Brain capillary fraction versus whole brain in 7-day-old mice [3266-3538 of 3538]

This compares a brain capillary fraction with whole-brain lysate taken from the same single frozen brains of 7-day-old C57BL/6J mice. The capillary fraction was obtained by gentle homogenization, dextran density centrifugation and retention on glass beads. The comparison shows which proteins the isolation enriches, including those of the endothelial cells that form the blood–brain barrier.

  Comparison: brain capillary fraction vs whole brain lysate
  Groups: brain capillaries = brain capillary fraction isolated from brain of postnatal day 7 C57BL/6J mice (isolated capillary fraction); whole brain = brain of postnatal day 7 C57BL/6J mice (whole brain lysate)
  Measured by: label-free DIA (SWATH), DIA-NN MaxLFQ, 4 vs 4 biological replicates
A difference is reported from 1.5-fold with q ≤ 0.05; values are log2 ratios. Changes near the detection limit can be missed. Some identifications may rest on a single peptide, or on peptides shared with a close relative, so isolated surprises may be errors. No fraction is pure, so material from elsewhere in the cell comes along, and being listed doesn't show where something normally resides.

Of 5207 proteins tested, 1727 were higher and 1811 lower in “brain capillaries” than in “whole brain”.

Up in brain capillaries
  Prpf31 [Q8CCF0]	+0.7, 4/4 agree, q=0.0008
  Tra2a [Q6PFR5]	+0.7, 4/4 agree, q=0.0003
  Mrpl43 [Q99N89]	+0.7, 4/4 agree, q=0.006
  Grpel1 [Q99LP6]	+0.7, 4/4 agree, q=8e-05
  Faf2 [Q3TDN2]	+0.7, 4/4 agree, q=2e-05
  Sarnp [Q9D1J3]	+0.7, 4/4 agree, q=0.04
  Myh14 [Q6URW6]	+0.7, 4/4 agree, q=0.005
  Slc11a2 [P49282]	+0.7, 4/4 agree, q=0.05
  Fbln1 [Q08879]	+0.7, 3/3 agree, q=0.01
  Itpr3 [P70227]	+0.7, 4/4 agree, q=0.03
  Retreg3 [Q9CQV4]	+0.7, 4/4 agree, q=4e-05
  Srsf11 [E9Q6E5]	+0.7, 4/4 agree, q=0.001
  Poldip3 [Q8BG81]	+0.7, 4/4 agree, q=0.02
  Dhrs7b [Q99J47]	+0.7, 4/4 agree, q=0.001
  Gng12 [Q9DAS9]	+0.7, 4/4 agree, q=7e-05
  Mmgt1 [Q8K273]	+0.7, 4/4 agree, q=0.004
  Rps20 [P60867]	+0.7, 4/4 agree, q=6e-06
  Rpl18a [P62717]	+0.7, 4/4 agree, q=1e-05
  Npm1 [Q61937]	+0.7, 4/4 agree, q=9e-05
  Rpl29 [P47915]	+0.7, 4/4 agree, q=0.0003
  Hsd17b4 [P51660]	+0.7, 4/4 agree, q=5e-06
  Fubp1 [Q91WJ8]	+0.7, 4/4 agree, q=0.0003
  Dmd [P11531]	+0.7, 4/4 agree, q=0.01
  Ctsd [P18242]	+0.7, 4/4 agree, q=0.0003
  Agpat3 [Q9D517]	+0.7, 4/4 agree, q=2e-05
  Elmo1 [Q8BPU7]	+0.7, 4/4 agree, q=0.004
  Gtf2a1 [Q99PM3]	+0.7, 4/4 agree, q=0.03
  Ghitm [Q91VC9]	+0.7, 4/4 agree, q=0.01
  Zfp41 [Q02526]	+0.7, 4/4 agree, q=0.01
  Tcf20 [Q9EPQ8]	+0.7, 4/4 agree, q=0.01
  Hsd17b10 [O08756]	+0.7, 4/4 agree, q=2e-05
  Ptgds [O09114]	+0.7, 4/4 agree, q=0.001
  Rps27/Rps27l [Q6ZWU9]	+0.7, 4/4 agree, q=6e-06
  Bphl [Q8R164]	+0.7, 4/4 agree, q=4e-05
  Dennd11 [Q3UHG7]	+0.7, 4/4 agree, q=0.02
  Eps15 [P42567]	+0.7, 4/4 agree, q=0.005
  Emc8 [O70378]	+0.7, 4/4 agree, q=2e-05
  Ep300 [B2RWS6]	+0.7, 4/4 agree, q=0.04
  Nedd4l [Q8CFI0]	+0.7, 4/4 agree, q=0.0004
  Smurf1 [Q9CUN6]	+0.7, 4/4 agree, q=0.0004
  Garre1 [Q8C5X1]	+0.7, 4/4 agree, q=0.03
  Wrnip1 [Q91XU0]	+0.7, 4/4 agree, q=0.0005
  Iws1 [Q8C1D8]	+0.7, 4/4 agree, q=0.01
  Dhx15 [O35286]	+0.7, 4/4 agree, q=3e-05
  Ppp1r12c [Q3UMT1]	+0.7, 4/4 agree, q=0.02
  Glipr2 [Q9CYL5]	+0.7, 4/4 agree, q=0.009
  Tmem33 [Q9CR67]	+0.7, 4/4 agree, q=2e-05
  Mycbp [Q9EQS3]	+0.7, 4/4 agree, q=0.01
  Hm13 [Q9D8V0]	+0.7, 4/4 agree, q=0.0002
  Cbx3 [P23198]	+0.7, 4/4 agree, q=0.0005
  Timm44 [O35857]	+0.7, 4/4 agree, q=0.0001
  Nectin2 [P32507]	+0.6, 4/4 agree, q=0.001
  Bcas2 [Q9D287]	+0.6, 4/4 agree, q=0.009
  Gpx7 [Q99LJ6]	+0.6, 4/4 agree, q=0.0003
  Nup107 [Q8BH74]	+0.6, 4/4 agree, q=0.01
  Ddi2 [A2ADY9]	+0.6, 4/4 agree, q=0.008
  Gtf2f2 [Q8R0A0]	+0.6, 4/4 agree, q=0.03
  Pigo [Q9JJI6]	+0.6, 4/4 agree, q=0.03
  Rpl15 [Q9CZM2]	+0.6, 4/4 agree, q=2e-05
  Stim1 [P70302]	+0.6, 4/4 agree, q=0.0008
  Selenof [Q9ERR7]	+0.6, 4/4 agree, q=0.0008
  Las1l [A2BE28]	+0.6, 4/4 agree, q=0.002
  Parl [Q5XJY4]	+0.6, 4/4 agree, q=0.02
  Zranb2 [Q9R020]	+0.6, 4/4 agree, q=0.005
  Pigt [Q8BXQ2]	+0.6, 4/4 agree, q=0.0001
  Rpl37a [P61514]	+0.6, 4/4 agree, q=8e-05
  Rsu1 [Q01730]	+0.6, 4/4 agree, q=0.002
  Gatd3 [Q9D172]	+0.6, 4/4 agree, q=0.0001
  Acad11 [Q80XL6]	+0.6, 4/4 agree, q=0.002
  Septin2 [P42208]	+0.6, 4/4 agree, q=0.0002
  Coq6 [Q8R1S0]	+0.6, 4/4 agree, q=0.02
  S1pr1 [O08530]	+0.6, 4/4 agree, q=0.003
  Xrn1 [P97789]	+0.6, 4/4 agree, q=0.01
  Gpaa1 [Q9WTK3]	+0.6, 4/4 agree, q=0.0003
  Arhgef2 [Q60875]	+0.6, 4/4 agree, q=0.0001
  Hcfc1 [Q61191]	+0.6, 4/4 agree, q=0.002
  Skic8 [Q9ERF3]	+0.6, 4/4 agree, q=0.003
  Poldip2 [Q91VA6]	+0.6, 4/4 agree, q=0.003
  Dr1 [Q91WV0]	+0.6, 4/4 agree, q=0.007
  Znf326 [O88291]	+0.6, 4/4 agree, q=0.0004
  Aldh9a1 [Q9JLJ2]	+0.6, 4/4 agree, q=0.0003
  Fgd5 [Q80UZ0]	+0.6, 3/3 agree, q=0.04
  Mki67 [E9PVX6]	+0.6, 4/4 agree, q=0.01
  Sel1l [Q9Z2G6]	+0.6, 4/4 agree, q=0.0006
  Gm597 [E9Q8J5]	+0.6, 4/4 agree, q=0.003
  Fbxl20 [Q9CZV8]	+0.6, 4/4 agree, q=0.02
  Csnk2b [P67871]	+0.6, 4/4 agree, q=0.0001
  Ddx51 [Q6P9R1]	+0.6, 4/4 agree, q=0.03
  P2rx7 [Q9Z1M0]	+0.6, 4/4 agree, q=0.05
  Rpl22l1 [Q9D7S7]	+0.6, 4/4 agree, q=0.003
  Ctnnbl1 [Q9CWL8]	+0.6, 4/4 agree, q=0.03
  Dmac1 [Q9CQ00]	+0.6, 4/4 agree, q=0.002
  Rfc4 [Q99J62]	+0.6, 4/4 agree, q=0.004
  Tax1bp3 [Q9DBG9]	+0.6, 4/4 agree, q=0.005
  Nucb2 [P81117]	+0.6, 4/4 agree, q=0.006
  Acp2 [P24638]	+0.6, 4/4 agree, q=0.0003
  Cox15 [Q8BJ03]	+0.6, 3/3 agree, q=0.01

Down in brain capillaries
  Sh3gl2 [Q62420]	-0.8, 4/4 agree, q=0.0003
  Nsfl1c [Q9CZ44]	-0.8, 4/4 agree, q=2e-05
  Idh3b [Q91VA7]	-0.8, 4/4 agree, q=0.0008
  Pcnp [Q6P8I4]	-0.8, 4/4 agree, q=0.03
  Bltp3b [A2RSJ4]	-0.8, 2/2 agree, q=0.05
  Plcb4 [Q91UZ1]	-0.8, 4/4 agree, q=0.003
  Inpp5f [Q8CDA1]	-0.8, 4/4 agree, q=0.007
  Pdzd2 [E9Q1M1]	-0.8, 4/4 agree, q=0.03
  Tomm34 [Q9CYG7]	-0.8, 4/4 agree, q=0.03
  Rps6ka2 [Q9WUT3]	-0.8, 2/2 agree, q=0.01
  Hdgf/Hdgfl2/Psip1/… [P51859]	-0.8, 4/4 agree, q=3e-05
  Ppfia2 [Q8BSS9]	-0.8, 4/4 agree, q=0.0005
  Mark1 [Q8VHJ5]	-0.8, 4/4 agree, q=0.007
  Sgsm1 [Q8BPQ7]	-0.8, 2/2 agree, q=0.03
  Clmp [Q8R373]	-0.8, 4/4 agree, q=0.007
  Rap1a/Rap1b [P62835]	-0.8, 4/4 agree, q=9e-07
  Vamp4 [O70480]	-0.8, 3/3 agree, q=0.04
  Aak1 [Q3UHJ0]	-0.8, 4/4 agree, q=0.0004
  Haghl [Q9DB32]	-0.8, 2/2 agree, q=0.02
  Llgl1 [Q80Y17]	-0.8, 4/4 agree, q=0.001
  Ptpn11 [P35235]	-0.8, 4/4 agree, q=0.0008
  Plcd1 [Q8R3B1]	-0.8, 2/2 agree, q=0.05
  Rab18 [P35293]	-0.8, 4/4 agree, q=3e-06
  Cyfip2/Cyfip1 [Q5SQX6]	-0.8, 4/4 agree, q=9e-06
  Naa10 [Q9QY36]	-0.8, 4/4 agree, q=0.002
  Scyl2 [Q8CFE4]	-0.8, 4/4 agree, q=0.04
  Arhgef7 [Q9ES28]	-0.8, 4/4 agree, q=0.001
  Camsap3 [Q80VC9]	-0.8, 4/4 agree, q=0.005
  Vcpip1 [Q8CDG3]	-0.8, 3/3 agree, q=0.003
  Sh3glb1 [Q9JK48]	-0.8, 4/4 agree, q=0.001
  Fam98a/Fam98b [Q3TJZ6]	-0.8, 4/4 agree, q=0.004
  Gmds [Q8K0C9]	-0.8, 3/3 agree, q=0.002
  Kifap3 [P70188]	-0.8, 4/4 agree, q=0.0006
  Trappc1 [Q5NCF2]	-0.8, 4/4 agree, q=0.0002
  Strn [O55106]	-0.8, 4/4 agree, q=0.004
  Fth1 [P09528]	-0.8, 4/4 agree, q=0.0004
  Tcp1 [P11983]	-0.7, 4/4 agree, q=0.0002
  Arl1 [P61211]	-0.7, 4/4 agree, q=5e-05
  Mex3a [G3UYU0]	-0.7, 4/4 agree, q=0.01
  Ppp1r21 [Q3TDD9]	-0.7, 4/4 agree, q=0.0007
  Hebp1 [Q9R257]	-0.7, 3/3 agree, q=0.002
  Ttc19 [Q8CC21]	-0.7, 3/3 agree, q=0.006
  Nckap1 [P28660]	-0.7, 4/4 agree, q=1e-05
  Bcr [Q6PAJ1]	-0.7, 3/3 agree, q=0.03
  Reep5 [Q60870]	-0.7, 4/4 agree, q=9e-05
  Reln [Q60841]	-0.7, 4/4 agree, q=0.003
  Cpne8 [Q9DC53]	-0.7, 4/4 agree, q=0.007
  Exoc2 [Q9D4H1]	-0.7, 4/4 agree, q=0.0002
  Nit2 [Q9JHW2]	-0.7, 4/4 agree, q=0.0003
  Eps15l1 [Q60902]	-0.7, 4/4 agree, q=0.002
  Vps16 [Q920Q4]	-0.7, 4/4 agree, q=0.001
  Hnrnpr [Q8VHM5]	-0.7, 4/4 agree, q=6e-05
  Wdr41 [Q3UDP0]	-0.7, 3/3 agree, q=0.02
  Pelo [Q80X73]	-0.7, 4/4 agree, q=0.002
  Ca2 [P00920]	-0.7, 4/4 agree, q=0.0006
  Dlgap4 [B1AZP2]	-0.7, 2/2 agree, q=0.003
  Arcn1 [Q5XJY5]	-0.7, 4/4 agree, q=0.0002
  Pkn1 [P70268]	-0.7, 4/4 agree, q=0.006
  Rasa3 [Q60790]	-0.7, 4/4 agree, q=0.002
  Hectd4 [E9Q2E4]	-0.7, 4/4 agree, q=4e-05
  Gpsm1 [Q6IR34]	-0.7, 4/4 agree, q=2e-05
  Exoc6b/Exoc6 [A6H5Z3]	-0.7, 4/4 agree, q=0.009
  Pip5k1c [O70161]	-0.7, 4/4 agree, q=0.0002
  Dnaja2 [Q9QYJ0]	-0.7, 4/4 agree, q=3e-05
  Brk1 [Q91VR8]	-0.7, 4/4 agree, q=0.0002
  Vps18 [Q8R307]	-0.7, 4/4 agree, q=0.003
  Aimp1 [P31230]	-0.7, 4/4 agree, q=0.0002
  Ldah [Q8BVA5]	-0.7, 4/4 agree, q=0.02
  Vps26c [O35075]	-0.7, 3/3 agree, q=0.04
  Ybx3 [Q9JKB3]	-0.7, 4/4 agree, q=0.0009
  Ptpra [P18052]	-0.7, 4/4 agree, q=0.0001
  Src/Hck/Lyn/… [P05480]	-0.7, 4/4 agree, q=0.002
  Vcp [Q01853]	-0.7, 4/4 agree, q=4e-06
  Trappc3 [O55013]	-0.7, 4/4 agree, q=6e-05
  Mtfr1l [Q9CWE0]	-0.7, 4/4 agree, q=0.007
  Myef2 [Q8C854]	-0.7, 4/4 agree, q=0.0003
  Slc1a3 [P56564]	-0.7, 4/4 agree, q=8e-06
  Htt [P42859]	-0.7, 4/4 agree, q=0.02
  Ap3s1 [Q9DCR2]	-0.7, 4/4 agree, q=0.01
  Hk1 [P17710]	-0.7, 4/4 agree, q=0.0001
  Pdcd10 [Q8VE70]	-0.7, 4/4 agree, q=0.0003
  Adprs [Q8CG72]	-0.7, 4/4 agree, q=0.03
  Exoc8 [Q6PGF7]	-0.7, 4/4 agree, q=0.0002
  Fads2 [Q9Z0R9]	-0.7, 4/4 agree, q=7e-05
  Lyrm4 [Q8K215]	-0.7, 4/4 agree, q=0.0004
  Pgap4 [Q91YV9]	-0.7, 3/3 agree, q=0.04
  Ctps2 [P70303]	-0.7, 2/2 agree, q=0.03
  P2ry12 [Q9CPV9]	-0.7, 4/4 agree, q=0.03
  Pex5 [O09012]	-0.7, 4/4 agree, q=0.002
  Idh3g [P70404]	-0.7, 4/4 agree, q=0.002
  Pabpn1 [Q8CCS6]	-0.7, 3/3 agree, q=0.001
  Ubr1 [O70481]	-0.7, 3/3 agree, q=0.04
  Sptb/Sptbn1 [P15508]	-0.7, 4/4 agree, q=0.0001
  Ap3m1 [Q9JKC8]	-0.7, 4/4 agree, q=0.001
  Plxnb1 [Q8CJH3]	-0.7, 4/4 agree, q=0.002
  Acsl4 [Q9QUJ7]	-0.7, 4/4 agree, q=0.0002
  Cars1 [Q9ER72]	-0.7, 3/3 agree, q=0.008
  Gtpbp1 [O08582]	-0.7, 4/4 agree, q=0.002
  Gnb5 [P62881]	-0.7, 4/4 agree, q=7e-05
  Ufd1 [P70362]	-0.7, 3/3 agree, q=0.002
  Fkbp2 [P45878]	-0.7, 4/4 agree, q=0.0002
  Plcg1 [Q62077]	-0.7, 4/4 agree, q=0.002
  App [P12023]	-0.7, 4/4 agree, q=3e-05
  Ran [P62827]	-0.7, 4/4 agree, q=0.0003
  Tbc1d10b [Q8BHL3]	-0.7, 3/3 agree, q=0.03
  Aldh7a1 [Q9DBF1]	-0.7, 4/4 agree, q=7e-05
  Stx16 [Q8BVI5]	-0.7, 4/4 agree, q=0.0006
  Rars1 [Q9D0I9]	-0.7, 4/4 agree, q=0.0008
  Coro1c [Q9WUM4]	-0.7, 4/4 agree, q=6e-05
  Cyp51a1 [Q8K0C4]	-0.7, 4/4 agree, q=3e-05
  Arpp19 [P56212]	-0.7, 4/4 agree, q=0.004
  Cyth3/Cyth2 [O08967]	-0.7, 4/4 agree, q=0.0002
  Kars1 [Q99MN1]	-0.7, 4/4 agree, q=0.0003
  Nell2 [Q61220]	-0.7, 2/2 agree, q=0.002
  C2cd4c [Q5HZI2]	-0.7, 4/4 agree, q=0.008
  Sirt2 [Q8VDQ8]	-0.7, 4/4 agree, q=0.04
  Rcn2 [Q8BP92]	-0.7, 4/4 agree, q=0.0002
  Anp32b [Q9EST5]	-0.7, 4/4 agree, q=0.02
  Tln2 [Q71LX4]	-0.7, 4/4 agree, q=0.0001
  Eif2s2 [Q99L45]	-0.7, 4/4 agree, q=0.0002
  Add3 [Q9QYB5]	-0.7, 4/4 agree, q=0.0002
  Rab10 [P61027]	-0.6, 4/4 agree, q=6e-06
  0610012G03Rik [A0A0J9YTR2]	-0.6, 4/4 agree, q=0.005
  Psip1 [Q99JF8]	-0.6, 4/4 agree, q=0.0003
  Wdr11 [Q8K1X1]	-0.6, 4/4 agree, q=0.05
  Nol7 [Q9D7Z3]	-0.6, 4/4 agree, q=0.0003
  Txnrd2 [Q9JLT4]	-0.6, 4/4 agree, q=0.008
  Dnajb2 [Q9QYI5]	-0.6, 3/3 agree, q=0.04
  Wdfy3 [Q6VNB8]	-0.6, 4/4 agree, q=0.009
  Mtap [Q9CQ65]	-0.6, 4/4 agree, q=0.009
  Pomgnt2 [Q8BW41]	-0.6, 4/4 agree, q=0.0004
  Syngap1/Dab2ip [F6SEU4]	-0.6, 4/4 agree, q=0.0001
  Trappc5 [Q9CQA1]	-0.6, 4/4 agree, q=0.0001
  Hmgcr [Q01237]	-0.6, 3/3 agree, q=0.05
  Dynlt3 [P56387]	-0.6, 4/4 agree, q=0.01
  Dock3 [Q8CIQ7]	-0.6, 4/4 agree, q=0.006
  Strip1 [Q8C079]	-0.6, 4/4 agree, q=0.0002
  Sptbn1 [Q62261]	-0.6, 4/4 agree, q=0.0002
  Tprg1l [Q9DBS2]	-0.6, 4/4 agree, q=9e-05
  Chmp5 [Q9D7S9]	-0.6, 4/4 agree, q=0.008
  Man2c1 [Q91W89]	-0.6, 3/3 agree, q=0.02
  Msmo1 [Q9CRA4]	-0.6, 4/4 agree, q=0.009
  Slc39a6 [Q8C145]	-0.6, 2/2 agree, q=0.03
  Sfxn1 [Q99JR1]	-0.6, 4/4 agree, q=0.002
  Mlc1 [Q8VHK5]	-0.6, 4/4 agree, q=0.01
  Frmd4a [Q8BIE6]	-0.6, 4/4 agree, q=0.001
  Echdc1 [Q9D9V3]	-0.6, 4/4 agree, q=0.008
  Praf2 [Q9JIG8]	-0.6, 4/4 agree, q=0.0005
  Isca1 [Q9D924]	-0.6, 4/4 agree, q=0.01
  Blvrb [Q923D2]	-0.6, 4/4 agree, q=0.004
  Vapa [Q9WV55]	-0.6, 4/4 agree, q=6e-05
  Ftl1 [P29391]	-0.6, 4/4 agree, q=0.004
  Cpne2/Cpne7/Cpne4/… [P59108]	-0.6, 4/4 agree, q=3e-05
  Pura [P42669]	-0.6, 4/4 agree, q=0.002
  Ralgapb [Q8BQZ4]	-0.6, 4/4 agree, q=0.01
  Armcx3 [Q8BHS6]	-0.6, 4/4 agree, q=0.03
  Coro1b [Q9WUM3]	-0.6, 4/4 agree, q=0.0009
  Gramd1b/Gramd1a [Q80TI0]	-0.6, 2/2 agree, q=0.02
  Ctsb [P10605]	-0.6, 4/4 agree, q=0.0001
  Brsk2 [Q69Z98]	-0.6, 3/3 agree, q=0.02
  Capn2 [O08529]	-0.6, 4/4 agree, q=0.0009
  Sh3gl1/Sh3gl2 [Q62419]	-0.6, 4/4 agree, q=0.0001
  Ahcyl1 [Q80SW1]	-0.6, 4/4 agree, q=0.002
  Rab1a/Rab1b [P62821]	-0.6, 4/4 agree, q=2e-05
  Kcmf1 [Q80UY2]	-0.6, 2/2 agree, q=0.03
  Dync1i2 [O88487]	-0.6, 4/4 agree, q=0.0001
  Cs [Q9CZU6]	-0.6, 4/4 agree, q=0.001
  Vps26a [P40336]	-0.6, 4/4 agree, q=0.002
  Scai [Q8C8N2]	-0.6, 4/4 agree, q=0.001
  Kif5b [Q61768]	-0.6, 4/4 agree, q=0.002
  Exoc5 [Q3TPX4]	-0.6, 4/4 agree, q=0.001
  Ptpn1 [P35821]	-0.6, 4/4 agree, q=0.005
  Gna13 [P27601]	-0.6, 4/4 agree, q=5e-05
  Hspa1b/Hspa1a [P17879]	-0.6, 4/4 agree, q=0.01
  Agap3 [Q8VHH5]	-0.6, 4/4 agree, q=0.0003
  Tdrkh [Q80VL1]	-0.6, 2/2 agree, q=0.02